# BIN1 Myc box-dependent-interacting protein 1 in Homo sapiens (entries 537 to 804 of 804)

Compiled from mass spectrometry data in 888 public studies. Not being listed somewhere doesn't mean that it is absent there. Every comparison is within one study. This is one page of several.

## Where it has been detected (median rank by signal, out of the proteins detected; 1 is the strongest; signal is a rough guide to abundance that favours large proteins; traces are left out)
  myocardium | rank 3700 of 6000 (1 study)
  THP-1 macrophages | rank 3600 of 5600 (1 study)
  pelvis bone marrow | rank 3600 of 5500 (1 study)
  leukemic stem/progenitor cells | rank 4400 of 7800 (1 study)
  vertebra | rank 3800 of 5700 (1 study)
  bronchial epithelial cells (Homo sapiens with Severe acute respiratory syndrome-related coronavirus) | rank 3700 of 5400 (1 study)
  prostate cancer cells | rank 4600 of 8400 (2 studies, 4000 to 5200)
  HEK293 cells | rank 4300 of 7100 (9 studies, middle half 3300 to 4800)
  SK-MEL-28 cells | rank 5300 of 11000 (1 study)
  peripheral blood leukemia cells | rank 3900 of 5600 (1 study)
  293T cells | rank 4500 of 7600 (1 study)
  293T cells (Homo sapiens with Severe acute respiratory syndrome coronavirus 2) | rank 4600 of 7600 (1 study)
  OV231 cells | rank 4600 of 7200 (1 study)
  H1299 cells | rank 4700 of 7500 (2 studies, 4300 to 5100)
  OECM-1 cells | rank 4600 of 6700 (1 study)
  HaCaT cells | rank 5200 of 8400 (3 studies, 3100 to 6500)
  MDA-MB-468 cells | rank 5200 of 8200 (2 studies, 3500 to 7000)
  OVCAR-3 cells | rank 5400 of 8700 (2 studies, 4800 to 6000)
  A375 cells | rank 5200 of 7900 (2 studies, 4600 to 5700)
  cultured cancer cells | rank 5400 of 8300 (1 study)
  JJN-3 cells | rank 5700 of 8400 (1 study)
  NCI-H929 cells | rank 5900 of 8500 (1 study)

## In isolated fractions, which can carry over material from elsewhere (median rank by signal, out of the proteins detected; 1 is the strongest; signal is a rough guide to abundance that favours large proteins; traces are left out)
  brain white matter, myelin | rank 93 of 4600 (1 study)
  hippocampus, RIPA buffer extract | rank 94 of 4200 (1 study)
  cerebral cortex, synaptoneurosomes | rank 110 of 5400 (1 study)
  brain, sarkosyl-insoluble fraction | rank 85 of 2500 (1 study)
  spinal cord, synaptoneurosomes | rank 130 of 5500 (1 study)
  hippocampus, lysis buffer extract | rank 120 of 4300 (1 study)
  white matter, extracellular vesicles | rank 120 of 3500 (1 study)
  16HBE14o- cells, microvesicles (Homo sapiens with Mycobacteroides abscessus) | rank 160 of 4500 (1 study)
  frontal cortex, aggregate-depleted supernatant | rank 100 of 1500 (1 study)
  16HBE14o- cells, microvesicles | rank 190 of 3800 (1 study)
  hippocampus, extracellular vesicles | rank 96 of 870 (1 study)
  brain, total lysate | rank 110 of 1100 (1 study)
  skeletal muscle, mitochondria-enriched fraction | rank 120 of 1100 (1 study)
  cerebral cortex, synaptosomes | rank 130 of 840 (1 study)
  prefrontal cortex, extracellular vesicles | rank 140 of 820 (1 study)
  caudate nucleus, extracellular vesicles | rank 140 of 840 (1 study)
  subventricular zone, extracellular matrix | rank 160 of 700 (1 study)
  frontal cortex, extracellular matrix | rank 200 of 900 (1 study)
  prefrontal cortex, large extracellular vesicles | rank 190 of 620 (1 study)
  frontal cortex, sarkosyl-insoluble fraction | rank 300 of 1400 (2 studies, 34 to 560)
  frontal cortex, high-speed pellet | rank 270 of 1100 (1 study)
  Brodmann area 39 cortex, sarkosyl-insoluble fraction | rank 290 of 1200 (1 study)
  BEAS-2B cells, nucleus | rank 540 of 3600 (1 study)
  angular gyrus, Sarkosyl-soluble fraction | rank 640 of 4000 (1 study)
  iPSC-derived motor neurons, synaptosomes | rank 650 of 3300 (1 study)
  retina, lysis buffer extract | rank 770 of 4400 (1 study)
  retina, RIPA buffer extract | rank 820 of 4600 (1 study)
  lung cancer cell lines, culture medium | rank 800 of 4100 (1 study)
  HIPEC cells, extracellular vesicles | rank 610 of 2200 (1 study)
  HIPEC cells, extracellular vesicles (Homo sapiens with Human betaherpesvirus 5) | rank 620 of 2300 (1 study)
  angular gyrus, sarkosyl-insoluble fraction | rank 1200 of 7500 (1 study)
  Huh7 cells, cytoplasm | rank 1000 of 5700 (1 study)
  glioblastoma cells, culture medium | rank 680 of 2400 (1 study)
  pancreatic cancer cell lines, culture medium | rank 950 of 4100 (1 study)
  cerebral cortex, microvessels | rank 1200 of 6100 (1 study)
  LS1034 cells, culture medium | rank 1100 of 5700 (1 study)
  PANC-1 cells, culture medium | rank 820 of 2800 (1 study)
  iPSC-derived astrocytes, extracellular vesicles | rank 940 of 3600 (1 study)
  cancer-associated fibroblasts, culture medium | rank 1000 of 4100 (1 study)
  colorectal cancer cell lines, culture medium | rank 1000 of 4100 (1 study)
  pancreatic ductal adenocarcinoma cells, secretome | rank 910 of 3100 (1 study)
  iPSC-derived astrocytes, extracellular vesicles (Homo sapiens with JC polyomavirus) | rank 1000 of 3600 (1 study)
  fibroblasts, cytosol (Homo sapiens with Murine respirovirus) | rank 1300 of 5900 (1 study)
  fibroblasts, cytosol | rank 1400 of 6100 (1 study)
  BLaER1 cells, chromatin | rank 1400 of 4800 (1 study)
  engineered vascular tissue, soluble extract | rank 2100 of 8100 (1 study)

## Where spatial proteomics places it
  cytoplasm | MRC-5 cells, fibroblasts, liver
  nucleus | U2OS cells, CFBE41o- cells
  cytosol | SGBS adipocytes, SGBS preadipocytes

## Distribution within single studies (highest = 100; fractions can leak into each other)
  kidney cancer cell lines 100, autonomic ganglia cancer cell lines 93, soft tissue cancer cell lines 80, pleura cancer cell lines 64, down to breast cancer cell lines 15
  BT-549 cells 100, HCC1569 cells 72, HCC1954 cells 69, SK-BR-3 cells 66, down to LCC2 cells 20
  CAL-51 cells 100, MDA-MB-157 cells 83, HCC38 cells 53, SUM149PT cells 42, down to T47D cells 15
  MDA-MB-231 cells 100, BT-549 cells 70, SUM185PE cells 43, HCC2157 cells 39, down to HCC1599 cells 20
  foreskin fibroblasts 100, embryoid bodies 71, induced pluripotent stem cells 54
  HT-29 cells 100, induced pluripotent stem cells 50, RKO cells 38
  A-498 cells 100, ACHN cells 41, Caki-2 cells 35, Caki-1 cells 24, down to ECRF24 cells 17
  RS4;11 cells 100, ME-1 cells 95, SKM-1 cells 67, KG-1 cells 54, down to HEL92.1.7 cells 6
  RPMI-7951 cells 100, SH-4 cells 52, G-361 cells 37, SK-MEL-1 cells 36, down to A375 cells 2
  COR-L24 cells 100, SU.86.86 cells 53, TT cells 40, KYSE-270 cells 31
  HUVEC 100, iPSC-derived endothelial cells 66, induced pluripotent stem cells 26
  SK-N-AS cells 100, HEK293T cells 37, CAL-33 cells 29, Jurkat cells 19
  adipocytes 100, white adipose tissue 68, stromal vascular fraction 44
  RPE1 cells 100, U2OS cells 70, HCT116 cells 36, HEK293T cells 23
  Huh7 cells 100, PLC/PRF/5 cells 75, SNU-387 cells 57, HuH-6 cells 51, down to HepG2 cells 2
  SK-MEL-147 cells 100, BLM cells 63, A431 cells 57, Jurkat cells 46, down to NCI-H2030 cells 28
  SW1990 cells 100, MIA PaCa-2 cells 55, Panc 10.05 cells 54, AsPC-1 cells 46, down to HPAC cells 13
  GAMG cells 100, U2OS cells 83, RKO cells 55, A549 cells 41, down to K562 cells 1
  Huh7 cells 100, PLC/PRF/5 cells 75, SNU-387 cells 58, Huh-6 cells 50, down to HepG2 cells 2
  NCI-H1437 cells culture medium 100, NCI-H1975 cells culture medium 58, NCI-H23 cells culture medium 31
  JHOC-5 cells 100, SK-OV-3 cells 63, IGROV1 cells 60, CaOV3 cells 59, down to A2780 cells 24
  fractions of neural stem cells: cytosol 100, whole 76, nucleus 43
  fractions of MDA-MB-231 cells: large extracellular vesicles 100, motile vesicles 54, blebbisomes 50, small extracellular vesicles 40

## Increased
  6 Gy irradiation (48 h) vs untreated, in PBRM1 knockout cells — human 1BR3-hTERT immortalized fibroblasts — 1.5× (n=2)
  SARS-CoV-2 infection vs mock — primary human brain astrocytes cultured from healthy cortical tissue — 1.5× (n=3)
  24 h after induction vs uninduced, both DMSO vehicle — chromatin fraction of human BLaER1 cells — 1.7× (n=3)
  SARS-CoV-2 infection (24 h) vs mock — human Calu-3 cells — 1.5× (n=3)
  day 70 vs day 0 of differentiation — human cerebral organoids derived from stem cells — 1.5× (n=4)
  day 120 vs day 0 of differentiation — human cerebral organoids derived from stem cells — 1.7× (n=4)
  neurons vs neural progenitor cells — cortical neurons differentiated from human induced pluripotent stem cells vs neural progenitor cells differentiated from human induced pluripotent stem cells — 2.3× (n=6)
  cortical organoids (IDMA medium) vs undifferentiated iPSCs — 10-week cortical organoids differentiated from human induced pluripotent stem cells vs human induced pluripotent stem cells (UCLiOO017-A-1 line) — 2.2× (n=3)
  cortical organoids (BrainPhys medium) vs undifferentiated iPSCs — 10-week cortical organoids differentiated from human induced pluripotent stem cells vs human induced pluripotent stem cells (UCLiOO017-A-1 line) — 1.9× (n=3)
  FBL knockdown vs scrambled control, 48 h — cultured human cells — 1.9× (n=3)
  FBL knockdown vs scrambled control, 96 h — cultured human cells — 2.2× (n=3)
  conversion into adipocyte-like cells vs non-converted fibroblasts — normal human dermal fibroblasts cultured in vitro — 1.8× (n=6)
  embryoid body differentiation vs undifferentiated stem cells — embryoid bodies differentiated from human H9 embryonic stem cells vs human H9 embryonic stem cells — 1.3× (n=3)
  auranofin vs untreated control — human HCT116 colorectal carcinoma cells — 1.9× (n=3)
  day 12 of hepatogenic differentiation vs day 0 undifferentiated — human induced pluripotent stem cells undergoing hepatogenic differentiation — 13× (n=4)
  day 20 of HC3X differentiation vs day 0 undifferentiated — human induced pluripotent stem cells undergoing hepatogenic differentiation — 17× (n=4)
  follistatin vs untreated — human embryonic stem cell-derived skeletal muscle myotubes (GENEA016 line) differentiated in culture — 1.8× (n=3)
  Zika virus infection vs mock, in empty-vector control cells — human Huh7.5 hepatoma cells transduced with lentivirus — 1.8× (n=4)
  DMAG-17 (3 days) vs untreated — proliferative early-passage human IMR90 lung fibroblasts — 1.5× (n=3)
  serum starvation (0.01% FBS, 1 day) vs complete medium — proliferative early-passage human IMR90 lung fibroblasts — 2.7× (n=3)
  induced hepatocytes vs iPSCs, both control — induced hepatocytes differentiated from human iPSCs in culture vs human induced pluripotent stem cells — 9.8× (n=5)
  Ngn2-induced neurons (18 days) vs hiPSCs — human hiPSC-derived Ngn2-induced neurons vs human hiPSCs — 4.2× (n=2)
  day 2 vs day 0 of neuronal differentiation — H9 human embryonic stem cells differentiating into induced neurons by NGN2 induction — 1.5× (n=2)
  day 4 vs day 0 of neuronal differentiation — H9 human embryonic stem cells differentiating into induced neurons by NGN2 induction — 1.3× (n=2)
  day 6 vs day 0 of neuronal differentiation — H9 human embryonic stem cells differentiating into induced neurons by NGN2 induction — 1.5× (n=2)
  day 8 vs day 0 of neuronal differentiation — H9 human embryonic stem cells differentiating into induced neurons by NGN2 induction — 1.6× (n=2); this study has 2 more such comparisons
  9 days of differentiation vs undifferentiated iPSCs — human iPSC-derived NGN2-induced glial-free excitatory neurons (igNeurons) differentiated from iPSCs — 3.3× (n=3)
  day 40 neurons vs undifferentiated iPSCs — human iPSC-derived NGN2-induced glial-free excitatory neurons (igNeurons) differentiated from iPSCs — 10× (n=3)
  day 7 of neuronal induction vs undifferentiated iPSCs — human iPSC-derived cells carrying doxycycline-inducible NGN2, cultured feeder-free — 3× (n=3)
  day 14 of neuronal induction vs undifferentiated iPSCs — human iPSC-derived cells carrying doxycycline-inducible NGN2, cultured feeder-free — 3.6× (n=3)
  aneurysm tissue without thrombus vs control aorta — infrarenal abdominal aorta tissue from human adults — 2.2× (n=5)
  iPSC-derived endothelial cells (day 21) vs undifferentiated iPSCs — human iPSC-derived endothelial cells vs human induced pluripotent stem cells — 2.6× (n=3)
  day 3 of neuronal differentiation vs undifferentiated iPSCs — human KOLF2.1J iPSCs differentiated into neurons in culture — 2.2× (n=5)
  day 7 of neuronal differentiation vs undifferentiated iPSCs — human KOLF2.1J iPSCs differentiated into neurons in culture — 2.1× (n=5)
  day 10 of neuronal differentiation vs undifferentiated iPSCs — human KOLF2.1J iPSCs differentiated into neurons in culture — 3.8× (n=5)
  day 14 of neuronal differentiation vs undifferentiated iPSCs — human KOLF2.1J iPSCs differentiated into neurons in culture — 4.2× (n=5); this study has 2 more such comparisons
  day 11 of differentiation vs day 0 iPSCs — human Ff-I01 iPSCs differentiated into hepatocyte-like cells in 2D culture — 1.7× (n=3)
  day 13 of differentiation vs day 0 iPSCs — human Ff-I01 iPSCs differentiated into hepatocyte-like cells in 2D culture — 3.5× (n=3)
  day 17 of differentiation vs day 0 iPSCs — human Ff-I01 iPSCs differentiated into hepatocyte-like cells in 2D culture — 2.5× (n=2)
  day 21 of differentiation vs day 0 iPSCs — human Ff-I01 iPSCs differentiated into hepatocyte-like cells in 2D culture — 5.8× (n=3)
  chronic BRAF-inhibitor resistant vs parental, both DMSO-treated — human K029A melanoma cells — 2.7× (n=3)
  differentiation day 2 (48 h) vs proliferating myoblasts (day -1) — immortalized human KM155C25 skeletal muscle satellite cells — 1.6× (n=3)
  differentiation day 3 (72 h) vs proliferating myoblasts (day -1) — immortalized human KM155C25 skeletal muscle satellite cells — 2.7× (n=3)
  differentiation day 4 (96 h) vs proliferating myoblasts (day -1) — immortalized human KM155C25 skeletal muscle satellite cells — 3.6× (n=3)
  LNCaP prostate cancer cells vs benign RWPE-1 cells, both in MEM — human LNCaP prostate cancer cells vs human RWPE-1 benign prostate epithelial cells — 2.3× (n=3)
  TGF-β1 (10 days) vs untreated — human MCF10A cells — 1.3× (n=2)
  MDA-MB-231 triple-negative breast cancer cells vs non-tumorigenic MCF-10A cells — human MDA-MB-231 breast cancer cells vs human MCF-10A breast epithelial cells — 2.7× (n=9)
  wild-type FLI1 overexpression vs empty vector — human MEG-01 megakaryoblastic cells — 2.1× (n=4)
  doxycycline-induced EWSR1-FLI1 knockdown vs untreated — human MHH-ES-1 Ewing sarcoma cells with doxycycline-inducible EWSR1-FLI1 shRNA — 2.1× (n=3)
  PMA (96 h) vs untreated — human MO3.13 oligodendroglial cell line — 2.3× (n=3)
  PMA vs untreated — human MO3.13 oligodendroglial cell line — 2.2× (n=3)
  differentiation time point 10 vs time point 1 — human iPSC-derived patterned motor neurons — 5× (n=2)
  CAF-induced MDSC vs immature dendritic cells — monocyte-derived myeloid cells from healthy human blood donors — 5.3× (n=3)
  differentiation medium vs proliferation medium — immortalized human skeletal muscle cells (7304.1 line) in differentiation medium vs immortalized human skeletal muscle cells (7304.1 line) in proliferation medium — 2.2× (n=3)
  IGF1 supplementation vs none, day 3 of differentiation — primary human myotubes differentiated in culture from skeletal muscle myoblasts in serum-free medium — 2.7× (n=4)
  IGF1 supplementation vs none, day 5 of differentiation — primary human myotubes differentiated in culture from skeletal muscle myoblasts in serum-free medium — 2.2× (n=4)
  IGF1 supplementation vs none, day 8 of differentiation — primary human myotubes differentiated in culture from skeletal muscle myoblasts in serum-free medium — 1.5× (n=4)
  IGF1 supplementation vs none, day 9 of differentiation — primary human myotubes differentiated in culture from skeletal muscle myoblasts in serum-free medium — 1.7× (n=4); this study has 3 more such comparisons
  DOT1L inhibitor plus EZH2 inhibitor vs DMSO — human OCI-Ly8 diffuse large B cell lymphoma cells — 4× (n=4)
  PC3 prostate cancer cells vs benign RWPE-1 cells, both in MEM — human PC3 prostate cancer cells vs human RWPE-1 benign prostate epithelial cells — 2.2× (n=3)
  STAU1 knockdown vs control — human RD embryonal rhabdomyosarcoma cells — 3.4× (n=3)
  heterozygous USP7 knockout vs wild type, differentiated — human SH-SY5Y neuroblastoma cells — 1.8× (n=3)
  doxycycline-induced EWSR1-FLI1 knockdown vs untreated — human SK-ES-1 Ewing sarcoma cells with doxycycline-inducible EWSR1-FLI1 shRNA — 1.8× (n=3)
  40 nM bis-HTE-dd-cGAMP for 18 h vs untreated — human THP-1 monocytic cells — quantified only in bis-HTE-dd-cGAMP (n=4)
  PMA-differentiated M0 macrophages vs undifferentiated THP-1 monocytes — PMA-differentiated human THP-1 macrophages vs human THP-1 cells — 1.7× (n=3)

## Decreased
  dBET6-resistant vs parental — human A1847 ovarian cancer cells — 2× (n=4)
  thalidomide-degrader-resistant vs parental — human A1847 ovarian cancer cells — 3× (n=4)
  shRPL3 with RPL3L expression vs parental RPL3-expressing cells, both with doxycycline for 8 days — human AC16 cardiomyocyte cell line cells — 1.5× (n=3)
  EBV infection (2 days) vs uninfected — primary B cells isolated from human peripheral blood and cultured — 1.6× (n=3)
  EBV infection (4 days) vs uninfected — primary B cells isolated from human peripheral blood and cultured — 2.4× (n=3)
  EBV infection (7 days) vs uninfected — primary B cells isolated from human peripheral blood and cultured — 2.6× (n=3)
  EBV infection (14 days) vs uninfected — primary B cells isolated from human peripheral blood and cultured — 3.4× (n=3)
  EBV infection (28 days) vs uninfected — primary B cells isolated from human peripheral blood and cultured — 4.4× (n=3)
  triple-negative breast tumor vs matched adjacent non-tumor tissue — surgically resected breast tissue from patients with triple-negative breast cancer — 3.7× (n=9)
  development group (neonates and infants) vs children and adults — brain microvessels isolated from post-mortem human cortex — 3.2× (n=10)
  96 h after BCR stimulation vs before stimulation — primary chronic lymphocytic leukemia B cells from peripheral blood of patients, cultured ex vivo — 1.6× (n=6)
  differentiated cells vs stem cells — differentiated epithelial cells of human colon organoids grown in vitro vs stem cells of human colon organoids grown in vitro — 1.7× (n=3)
  STM METTL3 inhibitor vs DMSO — cultured human cells — 1.4× (n=4)
  cPDS vs untreated — human HEK293T cells — 2.2× (n=5)
  MG132 vs DMSO in complete medium — human HEK293T cells — 1.7× (n=4)
  MG132 vs DMSO in cysteine-free medium — human HEK293T cells — 1.9× (n=4)
  14 days on 2D polystyrene vs day 0 — CD34-positive hematopoietic stem cells from mobilized peripheral blood of healthy donors, expanded in vitro — 4.9× (n=4)
  14 days on 3D PDMS scaffolds vs day 0 — CD34-positive hematopoietic stem cells from mobilized peripheral blood of healthy donors, expanded in vitro — 3.8× (n=4)
  HNF4A DNA-binding domain deletion vs wild type, at day 9 — hepatic progenitor cells (day 9 of differentiation) derived from human embryonic stem cells — 3.2× (n=4)
  HNF4A DNA-binding domain deletion vs wild type, at day 16 — immature hepatocytes (day 16 of differentiation) derived from human embryonic stem cells — 2.3× (n=4)
  HCMV infection (72 h) vs mock, in wild-type cells — human HFF-1 foreskin fibroblasts — 1.6× (n=4)
  MG132 (from 2 h after infection) vs no MG132, in vaccinia virus infection at 12 h — human HFFF-TERT fibroblasts — 1.3× (n=3)
  PSTK knockout vs wild type, both treated with BSO — human HT-1080 cells — 1.6× (n=5)
  iPSC 201B7 vs parental dermal fibroblasts — human induced pluripotent stem cells 201B7 vs human dermal fibroblasts HDF1388 in culture — 16× (n=3)
  day 60 vs day 5 of maturation, cTnC D65A mutant — human iPSC-derived cardiomyocytes — 3.6× (n=3)
  H1N1 (MOI 5, 5 days) vs mock infection — human iPSC-derived (KOLF2.1J) neurons differentiated for 21 days — 1.6× (n=3)
  HSV-1 (MOI 0.1, 5 days) vs mock infection — human iPSC-derived (KOLF2.1J) neurons differentiated for 21 days — 1.6× (n=3)
  HSV-1 (MOI 1, 5 days) vs mock infection — human iPSC-derived (KOLF2.1J) neurons differentiated for 21 days — 1.5× (n=3)
  day 4 of differentiation vs day 0 iPSCs — human Ff-I01 iPSCs differentiated into hepatocyte-like cells in 2D culture — 1.6× (n=2)
  day 7 of differentiation vs day 0 iPSCs — human Ff-I01 iPSCs differentiated into hepatocyte-like cells in 2D culture — 3.3× (n=3)
  basal-out suspension culture vs Matrigel culture, both in differentiation medium for 6 days — human jejunal enteroids derived from adult stem cells — 1.9× (n=4)
  apical-out suspension culture vs Matrigel culture, both in differentiation medium for 6 days — human jejunal enteroids derived from adult stem cells — 2.9× (n=4)
  aortic valve stenosis vs mitral valve regurgitation — left ventricular myocardial tissue of human adults — 1.6× (n=17)
  squamous cell carcinoma vs adenocarcinoma — primary non-small cell lung tumours from patients — 1.9× (n=24)
  day 120 vs day 40 in hSYN1::dTomato+ neurons — hSYN1::dTomato-positive cells FACS-sorted from telencephalic organoids grown from human H9 dual reporter stem cells — 1.6× (n=3)
  day 59 duct-like organoids vs day 13 pancreatic progenitors — pancreatic cells differentiated in vitro from human embryonic stem cell line HUES8 — 1.9× (n=3)
  5 uM brequinar (24 h) vs DMSO — human PaTu-8902 pancreatic cancer cells — 1.4× (n=3)
  500 nM brequinar (7 days) vs DMSO — human PaTu-8902 pancreatic cancer cells — 2.6× (n=3)
  5 uM brequinar (7 days) vs DMSO — human PaTu-8902 pancreatic cancer cells — 3.1× (n=3)
  day 3 vs day 0 of neuronal induction, 2D culture — human ReNcell neural stem cells differentiated into neurons — 1.4× (n=2)
  day 8 vs day 0 of neuronal induction, 2D culture — human ReNcell neural stem cells differentiated into neurons — 1.6× (n=2)
  day 18 vs day 0 of neuronal induction, 2D culture — human ReNcell neural stem cells differentiated into neurons — 1.5× (n=2)
  day 3 vs day 0 of neuronal induction, 3D culture — human ReNcell neural stem cells differentiated into neurons — 1.6× (n=2); this study has 2 more such comparisons
  48 h after enzymatic dissociation vs undissociated monolayer — human induced pluripotent stem cell-derived retinal pigment epithelium monolayers — 1.4× (n=3)
  retinoic acid (7 days) vs vehicle — human SH-SY5Y neuroblastoma cells — quantified only in vehicle 7 d (n=3)
  differentiated vs undifferentiated, wild type — human SH-SY5Y neuroblastoma cells — 2.3× (n=3)
  2 days after wounding vs 1 day after wounding — full-thickness skin biopsies from leg wounds of healthy older adults — 1.3× (n=14)
  7 days after wounding vs 1 day after wounding — full-thickness skin biopsies from leg wounds of healthy older adults — 1.7× (n=14)
  synovial sarcoma vs undifferentiated pleomorphic sarcoma — formalin-fixed paraffin-embedded soft tissue sarcoma tumours from patients — 1.8× (n=8)
  oxaliplatin vs untreated, both with OGT knockdown — human SW620 colorectal cancer cells — 2× (n=3)
  chronic vs acute stimulation at day 6 — in vitro stimulated primary human T cells — 2× (n=3)
  chronic vs acute stimulation at day 8 — in vitro stimulated primary human T cells — 2.6× (n=3)
  etoposide-resistant WERI-ETOR vs parental WERI-RB1 — human WERI-RB1 retinoblastoma cells — 1.9× (n=5)
  MS chronic inactive lesion vs control white matter — laser-microdissected formalin-fixed post-mortem human brain tissue — 16× (n=3)
  MS chronic inactive lesion vs MS periplaque white matter — laser-microdissected formalin-fixed post-mortem human brain tissue — 11× (n=3)

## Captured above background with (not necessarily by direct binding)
  6psHA pull-down vs biotin alone — pull-downs with NeutrAvidin beads from lysates of human bone marrow stromal cells — quantified only in 6psHA (n=5)
  nanoparticle set A enrichment vs no nanoparticles — human cerebrospinal fluid peptides in the flow-through of mixed-mode anion exchange glycopeptide enrichment — quantified only in Nanoparticle A (n=2)
  nanoparticle set B enrichment vs no nanoparticles — human cerebrospinal fluid peptides in the flow-through of mixed-mode anion exchange glycopeptide enrichment — quantified only in Nanoparticle B (n=2)

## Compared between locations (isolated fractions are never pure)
  primary adipocytes vs stromal vascular fraction — Homo sapiens — 2.2× higher (n=7)
  nucleus vs cytosol, resting cells — Homo sapiens CD4+ T cells — 4.2× lower (n=3)
  membrane/organelle fraction vs cytosol, resting cells — Homo sapiens CD4+ T cells — 3.1× lower (n=3)
  isolated cerebral vessels vs bulk cortical tissue — cortical brain tissue of healthy adult humans — 22× lower (n=4)
  FOXJ1-positive vs FOXJ1-negative epithelium — laser-microdissected epithelial cells from human fallopian tube lesions and high-grade serous carcinoma — 2× lower (n=25)
  fibroblasts vs iPSCs — Homo sapiens — 1.8× higher (n=3)
  foreskin fibroblasts vs H9 embryonic stem cells — Homo sapiens — 1.5× higher (n=3)
  foreskin fibroblasts vs HS980 embryonic stem cells — Homo sapiens — 1.7× higher (n=3)
  HCT116 vs HCT15 cells, both with BSA vehicle — Homo sapiens — 2.3× lower (n=6)
  HepG2 cells vs PH5CH hepatocytes — Homo sapiens — 20× lower (n=3)
  HLE cells vs PH5CH hepatocytes — Homo sapiens — 3.6× lower (n=3)
  HT-29 cells vs iPSCs — Homo sapiens — 2× higher (n=3)
  Huh-7 Lunet hepatoma cells vs HEK293 cells — Homo sapiens — quantified only in Huh-7 Lunet (n=4)
  HUVECs vs iPSCs — Homo sapiens — 3.8× higher (n=3)
  neurites vs somata, wild-type ZNF804A — Homo sapiens iPSC-derived cortical neurons — 1.7× higher (n=5)
  monocytes vs CD8+ T cells — Homo sapiens — quantified only in CD8 T cells (n=4)
  nucleus vs whole cell input — human neural stem cells — 1.7× lower (n=4)
  nucleus vs cytosol — human neural stem cells — 2.3× lower (n=4)
  hSYN1::dTomato+ neurons vs SOX2::EGFP+ progenitors at day 40 — Homo sapiens — 2× higher (n=3)
  hSYN1::dTomato+ neurons vs SOX2::EGFP+ progenitors at day 60 — Homo sapiens — 1.4× higher (n=3)
  hSYN1::dTomato+ neurons vs SOX2::EGFP+ progenitors at day 90 — Homo sapiens — 1.3× lower (n=3)
  ductal organoids vs exocrine tissue — Homo sapiens — 2.9× higher (n=2)
  stroma vs tumor epithelium — Homo sapiens — 2.1× higher (n=15)
  RKO cells vs iPSCs — Homo sapiens — 1.3× lower (n=3)
  whole adipose tissue vs stromal vascular fraction — Homo sapiens — 1.6× higher (n=7)
  white matter vs cortex in control brain — laser-microdissected formalin-fixed post-mortem human brain tissue — 2.6× higher (n=3)

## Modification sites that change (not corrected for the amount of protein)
  K20 acetylation (O00499): HDAC3 knockout with catalytically inactive HDAC3 vs wild type — human HAP1 cells — 1.4× higher (n=3)
  S286 phosphorylation (O00499): kinase-dead DYRK1A(K188R)-SFB vs wild-type DYRK1A-SFB overexpression — human RPE-1 retinal pigment epithelial cells — 1.4× higher (n=4)
  S296 phosphorylation (O00499): mavacamten vs DMSO control — human cardiac organoids derived from pluripotent stem cells in culture — quantified only in Mavacamten (n=4)
  S296 phosphorylation (O00499): monkeypox virus infection (24 h) vs mock — human foreskin fibroblast HFF-1 cells — 1.6× higher (n=5)
  S296 phosphorylation (O00499): okadaic acid vs untreated — human retinal pigment epithelial cells — 1.4× lower (n=3)
  S296 phosphorylation (O00499): DYRK1A(WT)-SFB overexpression vs parental — human RPE-1 retinal pigment epithelial cells — 1.5× higher (n=4)
  S296 phosphorylation (O00499): kinase-dead DYRK1A(K188R)-SFB vs wild-type DYRK1A-SFB overexpression — human RPE-1 retinal pigment epithelial cells — 1.6× lower (n=4)
  S296 phosphorylation (O00499): 2 µM rosiglitazone vs solvent control — differentiated human SGBS adipocytes at day 12 — 2× higher (n=4)
  S296 phosphorylation (O00499): ETC-159 (56 h) vs vehicle — orthotopic xenograft tumours of human HPAF-II pancreatic cancer cells in NSG mice — 1.9× higher (n=5)
  S298 phosphorylation (O00499): okadaic acid vs untreated — human retinal pigment epithelial cells — 1.4× lower (n=3)
  S298 phosphorylation (O00499): 2 µM rosiglitazone vs solvent control — differentiated human SGBS adipocytes at day 12 — 1.8× higher (n=4)
  S303 phosphorylation (O00499): 10% serum (10 min) vs untreated — human ML-1 cells — 2.5× lower (n=4)
  S303 phosphorylation (O00499): 2 µM rosiglitazone vs solvent control — differentiated human SGBS adipocytes at day 12 — 2.2× higher (n=4)
  S303 phosphorylation (O00499): hypoxia and glucose deprivation vs normoxia and glucose-replete — human T24 bladder cancer cells — 4.1× lower (n=3)
  S303 phosphorylation (O00499): 10 µM ALGERNON (72 h) vs untreated — human U251 glioblastoma cells — 1.7× lower (n=4)
  S331 phosphorylation (O00499): calcium ionophore-derived EVs (30 min) vs PBS — human HMEC-1 microvascular endothelial cells — 1.8× lower (n=3)
  S331 phosphorylation (O00499): 2 µM rosiglitazone vs solvent control — differentiated human SGBS adipocytes at day 12 — 2.3× lower (n=4)
  S331 phosphorylation (O00499): differentiated adipocytes (solvent) vs preadipocytes — differentiated human SGBS adipocytes at day 12 vs human SGBS preadipocytes — 2.2× higher (n=4)
  S333 phosphorylation (O00499): CT45 siRNA vs control siRNA, untreated — human 59M ovarian cancer cells — 2.3× lower (n=4)
  S333 phosphorylation (O00499): CT45 siRNA vs control siRNA, carboplatin — human 59M ovarian cancer cells — 4.1× lower (n=4)
  S333 phosphorylation (O00499): 2 µM rosiglitazone vs solvent control — differentiated human SGBS adipocytes at day 12 — 2.3× lower (n=4)
  S333 phosphorylation (O00499): differentiated adipocytes (solvent) vs preadipocytes — differentiated human SGBS adipocytes at day 12 vs human SGBS preadipocytes — 2.2× higher (n=4)
  T307 phosphorylation (O00499): cisplatin for 24 h vs untreated, V5-CT45 cells — human OVCAR5 ovarian cancer cells — quantified only in CT45 cisplatin 24h (n=4)
  T307 phosphorylation (O00499): 2 µM rosiglitazone vs solvent control — differentiated human SGBS adipocytes at day 12 — 3.3× higher (n=4)
  T307 phosphorylation (O00499): differentiated adipocytes (solvent) vs preadipocytes — differentiated human SGBS adipocytes at day 12 vs human SGBS preadipocytes — 2.9× lower (n=4)